Protein composition of myelin purified from adult mouse brain (rows 1–215 of 431)

Myelin was purified from the brains of mice at postnatal day 75 by sucrose density gradient centrifugation, then digested and measured by label-free data-independent mass spectrometry. The animals carry a floxed Cmtm5 gene without Cre recombinase, so they express the gene normally and serve as controls for an oligodendrocyte-specific knockout.

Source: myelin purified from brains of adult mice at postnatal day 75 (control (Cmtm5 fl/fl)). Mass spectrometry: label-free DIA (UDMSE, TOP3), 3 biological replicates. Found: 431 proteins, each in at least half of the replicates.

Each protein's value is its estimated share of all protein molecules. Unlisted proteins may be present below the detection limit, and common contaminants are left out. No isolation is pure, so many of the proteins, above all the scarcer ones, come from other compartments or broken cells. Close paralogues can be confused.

* Plp1; 140000 ppm
* Mbp; 120000 ppm
* Cnp; 49000 ppm
* Mog; 24000 ppm
* Cldn11; 16000 ppm
* Atp1a3; 16000 ppm
* Rab14; 15000 ppm
* Atp1b1; 11000 ppm
* Sirt2; 11000 ppm
* Mag; 10000 ppm
* Tuba4a; 9100 ppm
* Gapdh; 8500 ppm
* Nme1; 8100 ppm
* Eno1; 7500 ppm
* Dpysl2; 7000 ppm
* Cd81; 6800 ppm
* Nme2; 6600 ppm
* Atp5f1b; 6500 ppm
* Mobp; 6500 ppm
* Glul; 6300 ppm
* Tubb4a; 6100 ppm
* Got2; 5600 ppm
* Ca2; 4500 ppm
* Actbl2; 4300 ppm
* Atp5f1a; 4300 ppm
* Nefl; 3700 ppm
* Nefm; 3600 ppm
* Prdx5; 3500 ppm
* Gnao1; 3500 ppm
* Slc44a1; 3400 ppm
* Slc25a4; 3200 ppm
* Tppp; 3100 ppm
* Atp1a1; 2900 ppm
* Thy1; 2900 ppm
* Cycs; 2900 ppm
* Myo1d; 2800 ppm
* Bcas1; 2600 ppm
* Aco2; 2600 ppm
* Ckb; 2500 ppm
* Vdac1; 2500 ppm
* Rdx; 2500 ppm
* Gnb1; 2500 ppm
* Gnb2; 2400 ppm
* Septin8; 2200 ppm
* Ina; 2200 ppm
* Tspan2; 2200 ppm
* Rac1; 2200 ppm
* Stxbp1; 2200 ppm
* Ppia; 2200 ppm
* Pllp; 2100 ppm
* Prdx1; 2100 ppm
* Eef1a1; 2100 ppm
* Gstm1; 2000 ppm
* Tkt; 2000 ppm
* Psat1; 2000 ppm
* Mtco2; 2000 ppm
* Mdh2; 2000 ppm
* Ncam1; 1900 ppm
* Abat; 1900 ppm
* Tubb4b; 1900 ppm
* Atp2b2; 1900 ppm
* Pkm; 1900 ppm
* Cpm; 1900 ppm
* Slc25a5; 1800 ppm
* Hspa8; 1800 ppm
* Gpi; 1800 ppm
* Septin7; 1800 ppm
* Crmp1; 1700 ppm
* Ndrg1; 1700 ppm
* Rap1a; 1700 ppm
* Cd82; 1700 ppm
* Slc25a3; 1700 ppm
* Stx1b; 1700 ppm
* Cox4i1; 1600 ppm
* Aldoa; 1600 ppm
* Eef1a2; 1500 ppm
* Igsf8; 1500 ppm
* Gng12; 1500 ppm
* Qdpr; 1400 ppm
* Csrp1; 1400 ppm
* Cd9; 1400 ppm
* Gdi1; 1400 ppm
* Mif; 1400 ppm
* Ckmt1; 1400 ppm
* Basp1; 1400 ppm
* Vdac3; 1300 ppm
* Uqcrc2; 1300 ppm
* Cfl1; 1300 ppm
* Syt5; 1300 ppm
* Tubb5; 1300 ppm
* Krt19; 1300 ppm
* Rhog; 1200 ppm
* Gpm6a; 1200 ppm
* Bin1; 1200 ppm
* Gnai1; 1200 ppm
* Gnai2; 1200 ppm
* Slc1a2; 1200 ppm
* Gstp1; 1200 ppm
* Sod2; 1200 ppm
* Uqcrc1; 1200 ppm
* Atp1b3; 1200 ppm
* Nfasc; 1100 ppm
* Uqcrfs1; 1100 ppm
* Atp5po; 1100 ppm
* Rhoa; 1100 ppm
* Atp6v1e1; 1100 ppm
* Dnm1; 1100 ppm
* Rhob; 1100 ppm
* Nsf; 1000 ppm
* Nefh; 1000 ppm
* Atp1a2; 1000 ppm
* Septin4; 990 ppm
* Fscn1; 990 ppm
* Camk2a; 980 ppm
* Cend1; 970 ppm
* Atp5mf; 960 ppm
* Dynll2; 950 ppm
* Ermn; 940 ppm
* Tubb2a; 920 ppm
* Cd47; 920 ppm
* Ywhaq; 910 ppm
* Calm1; 900 ppm
* Slc12a2; 900 ppm
* Vdac2; 890 ppm
* Mtatp8; 880 ppm
* Arf6; 870 ppm
* Cryab; 870 ppm
* Tubb3; 860 ppm
* Rtn4; 860 ppm
* Ndufa4; 850 ppm
* Cadm4; 840 ppm
* Atp5pd; 830 ppm
* Atp4a; 830 ppm
* Ywhae; 820 ppm
* Atp5pb; 820 ppm
* Rala; 810 ppm
* Enpp6; 810 ppm
* Gpm6b; 810 ppm
* Snap25; 800 ppm
* Hspa1l; 790 ppm
* Atp6v1b2; 790 ppm
* Mapt; 770 ppm
* Cox6a1; 770 ppm
* Cntn1; 760 ppm
* Hepacam; 760 ppm
* Atp6v1a; 740 ppm
* Gnaq; 740 ppm
* Syn2; 720 ppm
* Cdc42; 710 ppm
* Cox6c; 710 ppm
* Atp5f1d; 700 ppm
* Rab10; 700 ppm
* S100b; 690 ppm
* Sptan1; 680 ppm
* Fh; 680 ppm
* Idh3a; 680 ppm
* Cs; 680 ppm
* Slc25a12; 670 ppm
* Cltc; 670 ppm
* Prnp; 660 ppm
* Sfxn5; 660 ppm
* Des; 660 ppm
* Prdx2; 650 ppm
* Dynll1; 650 ppm
* Atp6v1c1; 640 ppm
* Hagh; 630 ppm
* Gjc3; 630 ppm
* Mdh1; 620 ppm
* Ywhaz; 620 ppm
* Adam23; 610 ppm
* Kcnab2; 610 ppm
* Pdhb; 600 ppm
* Jam3; 600 ppm
* Septin2; 600 ppm
* Cmtm5; 600 ppm
* Lsamp; 590 ppm
* Vat1; 590 ppm
* Atp5f1c; 590 ppm
* Cyc1; 580 ppm
* Sypl1; 570 ppm
* Gsn; 570 ppm
* Gatd3; 570 ppm
* Ndufs1; 570 ppm
* Map6; 560 ppm
* Opalin; 560 ppm
* Pgk1; 560 ppm
* Aldh5a1; 560 ppm
* Sptbn1; 550 ppm
* Endod1; 550 ppm
* Ldhb; 550 ppm
* Aldh1a1; 550 ppm
* Lgi3; 540 ppm
* Tppp3; 540 ppm
* Cox6b1; 540 ppm
* Arhgdia; 530 ppm
* Rap1b; 510 ppm
* Alb; 510 ppm
* Acot13; 500 ppm
* Clic4; 500 ppm
* Cntnap1; 500 ppm
* Cox7a2; 490 ppm
* Phgdh; 480 ppm
* Ndufa13; 470 ppm
* Atp6v1g2; 470 ppm
* Atp5mk; 470 ppm
* Cox5a; 470 ppm
* Pacsin1; 460 ppm
* Anln; 460 ppm
* Ca14; 460 ppm
* Got1; 460 ppm
* Pdha1; 450 ppm
* Krt20; 450 ppm
* Dpysl5; 440 ppm
* Hk1; 440 ppm
* Fkbp1a; 430 ppm

Among the most abundant proteins are the classic structural myelin constituents: proteolipid protein, myelin basic protein, CNP, MOG, claudin-11 and MAG, along with oligodendroglial SIRT2; MOBP, carbonic anhydrase 2 and tetraspanin-2 are also present. Hemoglobin subunits from residual blood rank just below proteolipid protein and myelin basic protein. Neurofilament subunits, alpha-internexin and mitochondrial enzymes are also present, which reflects axonal material that co-purifies with myelin. Values are shares of all detected protein, not absolute amounts.